# cyt1l, Type I cytokeratin, enveloping layer,-like in Danio rerio [Q1LXJ7]

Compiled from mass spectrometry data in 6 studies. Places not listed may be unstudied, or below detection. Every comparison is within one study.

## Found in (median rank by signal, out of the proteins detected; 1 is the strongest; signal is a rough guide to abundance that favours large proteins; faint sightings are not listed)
* larval trunk	no. 44 of 5700 (1 study)
* embryo	no. 110 of 1500 (3 studies, 23 to 220)
* larva	no. 410 of 6000 (1 study)
* endothelial cells	no. 780 of 2000 (1 study)